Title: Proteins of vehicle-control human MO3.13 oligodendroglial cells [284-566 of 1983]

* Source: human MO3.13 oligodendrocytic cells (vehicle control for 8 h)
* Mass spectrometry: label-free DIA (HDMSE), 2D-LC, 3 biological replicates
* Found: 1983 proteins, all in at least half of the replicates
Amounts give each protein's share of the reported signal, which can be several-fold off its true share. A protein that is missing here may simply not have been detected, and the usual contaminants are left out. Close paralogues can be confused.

Gene	Name	Amount (ppm)
PFDN2	Prefoldin subunit 2	740
NCAPH	Condensin complex subunit 2	740
UTRN	Utrophin	730
SLC25A5	ADP/ATP translocase 2	730
PSAT1	Phosphoserine aminotransferase	730
MYH10	Myosin-10	730
TUBB3	Tubulin beta-3 chain	720
DHX9	ATP-dependent RNA helicase A	720
PNMA5	Paraneoplastic antigen-like protein 5	710
PAICS	Bifunctional phosphoribosylaminoimidazole carboxylase/phosphoribosylaminoimidazole succinocarboxamide synthetase	710
H2AC20/H2AC18	Histone H2A type 2-C	710
EIF4B	Eukaryotic translation initiation factor 4B	710
MCM4/ARHGAP27/CFAP91	DNA replication licensing factor MCM4	700
ACTR1B	Beta-centractin	700
CCT8	T-complex protein 1 subunit theta	700
CBX3	Chromobox protein homolog 3	700
BCAT1	Branched-chain-amino-acid aminotransferase, cytosolic	700
SNRNP200	U5 small nuclear ribonucleoprotein 200 kDa helicase	700
RPS27A/UBB/UBC	Ubiquitin-ribosomal protein eS31 fusion protein	690
GANAB	Neutral alpha-glucosidase AB	690
NGFR	Tumor necrosis factor receptor superfamily member 16	690
PSMC5	26S proteasome regulatory subunit 8	690
U2AF1	Splicing factor U2AF 35 kDa subunit	690
PSMD14	26S proteasome non-ATPase regulatory subunit 14	680
RARS1	Arginine--tRNA ligase, cytoplasmic	680
PSMC4	26S proteasome regulatory subunit 6B	670
CRIP2	Cysteine-rich protein 2	670
CDK6	Cyclin-dependent kinase 6	670
EIF3I	Eukaryotic translation initiation factor 3 subunit I	660
RPL13A	Large ribosomal subunit protein uL13	660
EIF3B	Eukaryotic translation initiation factor 3 subunit B	660
REXO4	RNA exonuclease 4	650
TRA2B	Transformer-2 protein homolog beta	650
TRIM72	Tripartite motif-containing protein 72	650
IMMT	MICOS complex subunit MIC60	650
EIF5AL1	Eukaryotic translation initiation factor 5A-1-like	650
EEF1B2	Elongation factor 1-beta	650
AKR1A1	Aldo-keto reductase family 1 member A1	650
PHGDH	D-3-phosphoglycerate dehydrogenase	640
EIF3G	Eukaryotic translation initiation factor 3 subunit G	640
RPS11	Small ribosomal subunit protein uS17	640
NOLC1/KRT222/CTDP1	Nucleolar and coiled-body phosphoprotein 1	640
ACAT2	Acetyl-CoA acetyltransferase, cytosolic	630
RPL27	Large ribosomal subunit protein eL27	630
NUDC	Nuclear migration protein nudC	630
PRKCSH	Glucosidase 2 subunit beta	630
RPL32	Large ribosomal subunit protein eL32	630
RPL22/RPL22L1	Large ribosomal subunit protein eL22	630
EEF1A1	Elongation factor 1-alpha 1	620
YWHAQ	14-3-3 protein theta	620
SPEN	Msx2-interacting protein	620
COPG1	Coatomer subunit gamma-1	620
SNX6	Sorting nexin-6	620
PEBP1	Phosphatidylethanolamine-binding protein 1	610
PSMD12	26S proteasome non-ATPase regulatory subunit 12	610
MAPRE1/MAPRE2	Microtubule-associated protein RP/EB family member 1	610
CAPZB	F-actin-capping protein subunit beta	610
PSMD2	26S proteasome non-ATPase regulatory subunit 2	600
IPO7	Importin-7	600
RPS3	Small ribosomal subunit protein uS3	590
ILF2	Interleukin enhancer-binding factor 2	590
ITPR3	Inositol 1,4,5-trisphosphate-gated calcium channel ITPR3	590
SNRPD1	Small nuclear ribonucleoprotein Sm D1	590
CS	Citrate synthase, mitochondrial	580
PTGES3	Prostaglandin E synthase 3	580
STRAP	Serine-threonine kinase receptor-associated protein	580
PLOD2	Procollagen-lysine,2-oxoglutarate 5-dioxygenase 2	580
TPR	Nucleoprotein TPR	580
LTA4H	Leukotriene A-4 hydrolase	580
GCN1	Stalled ribosome sensor GCN1	580
HMGB1P1	High mobility group protein B1-like 1	580
SFPQ	Splicing factor, proline- and glutamine-rich	570
HSP90B2P	Putative endoplasmin-like protein	570
RPS29	Small ribosomal subunit protein uS14	570
NAP1L4	Nucleosome assembly protein 1-like 4	570
RPL7A/MAP3K15	Large ribosomal subunit protein eL8	560
GLS	Glutaminase kidney isoform, mitochondrial	560
SPTBN1/PITPNM1	Spectrin beta chain, non-erythrocytic 1	560
RPL29	Large ribosomal subunit protein eL29	560
THRAP3	Thyroid hormone receptor-associated protein 3	560
PGD	6-phosphogluconate dehydrogenase, decarboxylating	550
RPS13	Small ribosomal subunit protein uS15	550
PABPC1L	Polyadenylate-binding protein 1-like	550
ACTR3	Actin-related protein 3	550
CORO1C	Coronin-1C	550
SNRPD3	Small nuclear ribonucleoprotein Sm D3	550
CLTCL1	Clathrin heavy chain 2	550
MYL1/PLCL1	Myosin light chain 1/3, skeletal muscle isoform	550
MYL12B/MYL12A	Myosin regulatory light chain 12B	550
MSN	Moesin	540
PGAM2	Phosphoglycerate mutase 2	540
EFTUD2	116 kDa U5 small nuclear ribonucleoprotein component	540
SCRN1	Secernin-1	540
CSDE1	Cold shock domain-containing protein E1	540
DNAJA1	DnaJ homolog subfamily A member 1	530
SPTAN1	Spectrin alpha chain, non-erythrocytic 1	530
FUBP3	Far upstream element-binding protein 3	530
PSMC6	26S proteasome regulatory subunit 10B	530
HMGCS1	Hydroxymethylglutaryl-CoA synthase, cytoplasmic	530
RPS21	Small ribosomal subunit protein eS21	530
RPL12	Large ribosomal subunit protein uL11	530
YWHAE	14-3-3 protein epsilon	530
EIF3H	Eukaryotic translation initiation factor 3 subunit H	530
USP10	Ubiquitin carboxyl-terminal hydrolase 10	530
CUTA	Protein CutA	530
RPS19/ARHGAP25/APPBP2	Small ribosomal subunit protein eS19	520
KPNA2	Importin subunit alpha-1	520
LMNA	Prelamin-A/C	520
IDH2	Isocitrate dehydrogenase [NADP], mitochondrial	520
BCLAF1	Bcl-2-associated transcription factor 1	520
DDAH1	N(G),N(G)-dimethylarginine dimethylaminohydrolase 1	520
ATP6V1A	V-type proton ATPase catalytic subunit A	520
RDX	Radixin	520
NSF	Vesicle-fusing ATPase	520
HKDC1	Hexokinase HKDC1	520
CKB	Creatine kinase B-type	520
MARCKS	Myristoylated alanine-rich C-kinase substrate	520
RPL9	Large ribosomal subunit protein uL6	520
LSM1	U6 snRNA-associated Sm-like protein LSm1	510
RPL5	Large ribosomal subunit protein uL18	510
ANP32A	Acidic leucine-rich nuclear phosphoprotein 32 family member A	510
H3-4/H3-5	Histone H3.1t	510
SDHA	Succinate dehydrogenase [ubiquinone] flavoprotein subunit, mitochondrial	510
G3BP1	Ras GTPase-activating protein-binding protein 1	510
FBL	rRNA 2'-O-methyltransferase fibrillarin	500
RCN2	Reticulocalbin-2	500
KPNA1	Importin subunit alpha-5	500
AK2	Adenylate kinase 2, mitochondrial	500
UQCRH/UQCRHL	Cytochrome b-c1 complex subunit 6, mitochondrial	500
PIN1	Peptidyl-prolyl cis-trans isomerase NIMA-interacting 1	500
RPL26	Large ribosomal subunit protein uL24	500
IARS1	Isoleucine--tRNA ligase, cytoplasmic	490
DOCK7	Dedicator of cytokinesis protein 7	490
TXN	Thioredoxin	490
ATP5F1D	ATP synthase F(1) complex subunit delta, mitochondrial	490
OTUB1	Ubiquitin thioesterase OTUB1	490
TAGLN2	Transgelin-2	490
SRSF9	Serine/arginine-rich splicing factor 9	490
DDX3X/DDX3Y	ATP-dependent RNA helicase DDX3X	480
EZR	Ezrin	480
PSMA5	Proteasome subunit alpha type-5	480
RPA2	Replication protein A 32 kDa subunit	480
YWHAH	14-3-3 protein eta	480
SERPINI1	Neuroserpin	480
FLOT1	Flotillin-1	480
HNRNPA0	Heterogeneous nuclear ribonucleoprotein A0	480
CAND1/TUBGCP3	Cullin-associated NEDD8-dissociated protein 1	480
RCN1	Reticulocalbin-1	480
PSMD11	26S proteasome non-ATPase regulatory subunit 11	480
TXNDC12	Thioredoxin domain-containing protein 12	480
SRP14	Signal recognition particle 14 kDa protein	470
CTSB	Cathepsin B	470
RPL18	Large ribosomal subunit protein eL18	470
RPL24	Large ribosomal subunit protein eL24	470
MTHFD1	C-1-tetrahydrofolate synthase, cytoplasmic	470
HMGN2	Non-histone chromosomal protein HMG-17	470
MDH1	Malate dehydrogenase, cytoplasmic	470
PSMB6	Proteasome subunit beta type-6	470
SAFB	Scaffold attachment factor B1	460
AHSA1	Activator of 90 kDa heat shock protein ATPase homolog 1	460
EIF4A2	Eukaryotic initiation factor 4A-II	460
LMNB2	Lamin-B2	460
CSE1L	Exportin-2	460
CNN3	Calponin-3	450
ELAVL1	ELAV-like protein 1	450
RPS23	Small ribosomal subunit protein uS12	450
DDX46	Probable ATP-dependent RNA helicase DDX46	450
GPT	Alanine aminotransferase 1	450
SUB1	Activated RNA polymerase II transcriptional coactivator p15	440
FAU	Ubiquitin-like FUBI-ribosomal protein eS30 fusion protein	440
MAP4	Microtubule-associated protein 4	440
FUBP1	Far upstream element-binding protein 1	440
VAT1	Synaptic vesicle membrane protein VAT-1 homolog	440
GOLIM4	Golgi integral membrane protein 4	440
COPE	Coatomer subunit epsilon	440
PLS3	Plastin-3	440
SF3A1/LINC01560	Splicing factor 3A subunit 1	430
DLD	Dihydrolipoyl dehydrogenase, mitochondrial	430
PSMC2	26S proteasome regulatory subunit 7	430
RAB1A	Ras-related protein Rab-1A	430
IPO5	Importin-5	430
EIF4EBP1	Eukaryotic translation initiation factor 4E-binding protein 1	430
ACLY	ATP-citrate synthase	430
VPS4A	Vacuolar protein sorting-associated protein 4A	430
EIF4H	Eukaryotic translation initiation factor 4H	430
RNPS1	RNA-binding protein with serine-rich domain 1	420
TPM3	Tropomyosin alpha-3 chain	420
CROCC	Rootletin	420
ZNF761/ZNF813/ZNF320/…	Zinc finger protein 761	420
LUC7L2	Putative RNA-binding protein Luc7-like 2	420
SND1	Staphylococcal nuclease domain-containing protein 1	420
MARS1	Methionine--tRNA ligase, cytoplasmic	420
SMC3	Structural maintenance of chromosomes protein 3	420
PSMA7	Proteasome subunit alpha type-7	420
RPS25	Small ribosomal subunit protein eS25	420
CNPY2	Protein canopy homolog 2	410
H2AJ/H2AC11/H2AC7/…	Histone H2A.J	410
PSME3	Proteasome activator complex subunit 3	410
ENO3	Beta-enolase	410
CLIC4	Chloride intracellular channel protein 4	410
SNRPE	Small nuclear ribonucleoprotein E	410
HDGFL2	Hepatoma-derived growth factor-related protein 2	410
LARP1	La-related protein 1	410
TCEA1	Transcription elongation factor A protein 1	410
STAU1	Double-stranded RNA-binding protein Staufen homolog 1	410
ACADVL	Very long-chain specific acyl-CoA dehydrogenase, mitochondrial	410
TUBB2A	Tubulin beta-2A chain	400
GLO1	Lactoylglutathione lyase	400
UBE2V2	Ubiquitin-conjugating enzyme E2 variant 2	400
RPL38	Large ribosomal subunit protein eL38	400
DDX25	ATP-dependent RNA helicase DDX25	400
TPM4	Tropomyosin alpha-4 chain	400
LASP1	LIM and SH3 domain protein 1	400
GPX8	Probable glutathione peroxidase 8	400
GSN	Gelsolin	400
SUMO3/SUMO2/SUMO4	Small ubiquitin-related modifier 3	400
EIF5	Eukaryotic translation initiation factor 5	400
UQCRFS1/UQCRFS1P1	Cytochrome b-c1 complex subunit Rieske, mitochondrial	400
ECHS1	Enoyl-CoA hydratase, mitochondrial	400
ATOX1	Copper transport protein ATOX1	400
PAK2	Serine/threonine-protein kinase PAK 2	400
DDX17	Probable ATP-dependent RNA helicase DDX17	400
RCN3	Reticulocalbin-3	400
RPS26/RPS26P11	Small ribosomal subunit protein eS26	390
TRMT112	Multifunctional methyltransferase subunit TRM112-like protein	390
TCEAL1	Transcription elongation factor A protein-like 1	390
DNAH17	Dynein axonemal heavy chain 17	390
SP100	Nuclear autoantigen Sp-100	390
PLOD3	Multifunctional procollagen lysine hydroxylase and glycosyltransferase LH3	390
RBMX/RBMXL1/RBMXL2/…	RNA-binding motif protein, X chromosome	390
UBE2I	SUMO-conjugating enzyme UBC9	390
PNMA1	Paraneoplastic antigen Ma1	390
UBR4	E3 ubiquitin-protein ligase UBR4	390
ARHGEF2	Rho guanine nucleotide exchange factor 2	390
PABPN1/PABPN1L	Polyadenylate-binding protein 2	390
BTF3L4	Transcription factor BTF3 homolog 4	390
RPS14	Small ribosomal subunit protein uS11	390
RALGAPA2	Ral GTPase-activating protein subunit alpha-2	390
GOT2	Aspartate aminotransferase, mitochondrial	380
EIF2S3/EIF2S3B	Eukaryotic translation initiation factor 2 subunit 3	380
ST13/ST13P5	Hsc70-interacting protein	380
RPS6	Small ribosomal subunit protein eS6	380
RPL6	Large ribosomal subunit protein eL6	380
PRDX5	Peroxiredoxin-5, mitochondrial	380
QKI	KH domain-containing RNA-binding protein QKI	380
FKBP10/CABP7	Peptidyl-prolyl cis-trans isomerase FKBP10	380
WDR1	WD repeat-containing protein 1	380
C1QBP	Complement component 1 Q subcomponent-binding protein, mitochondrial	380
PSMA2	Proteasome subunit alpha type-2	380
DRG1	Developmentally-regulated GTP-binding protein 1	380
PSMD3	26S proteasome non-ATPase regulatory subunit 3	380
ACTN4/ACTN3	Alpha-actinin-4	380
PCMT1	Protein-L-isoaspartate(D-aspartate) O-methyltransferase	380
MEX3D	RNA-binding protein MEX3D	370
DDX27	Probable ATP-dependent RNA helicase DDX27	370
SF3B3	Splicing factor 3B subunit 3	370
HSP90AB3P	Putative heat shock protein HSP 90-beta-3	370
PSMD1	26S proteasome non-ATPase regulatory subunit 1	370
GSPT1	Eukaryotic peptide chain release factor GTP-binding subunit ERF3A	370
ARL3	ADP-ribosylation factor-like protein 3	370
POGLUT3	Protein O-glucosyltransferase 3	370
SNRPN/SNRPB	Small nuclear ribonucleoprotein-associated protein N	360
DDX42	ATP-dependent RNA helicase DDX42	360
CHORDC1	Cysteine and histidine-rich domain-containing protein 1	360
PCNP	PEST proteolytic signal-containing nuclear protein	360
TOMM70	Mitochondrial import receptor subunit TOM70	360
PHPT1	14 kDa phosphohistidine phosphatase	360
NUTF2	Nuclear transport factor 2	360
RNPEP	Aminopeptidase B	360
HSPA2	Heat shock-related 70 kDa protein 2	360
RPS28	Small ribosomal subunit protein eS28	350
PALLD	Palladin	350
NUMA1	Nuclear mitotic apparatus protein 1	350
ERH	Enhancer of rudimentary homolog	350
ERC2	ERC protein 2	350
ERP44	Endoplasmic reticulum resident protein 44	350
CTHRC1	Collagen triple helix repeat-containing protein 1	350
GGT2P/GGT3P	Inactive glutathione hydrolase 2	350
OAT	Ornithine aminotransferase, mitochondrial	350
PAFAH1B2	Platelet-activating factor acetylhydrolase IB subunit alpha2	350
DSTN	Destrin	350
SEPTIN7	Septin-7	350
HDLBP	Vigilin	350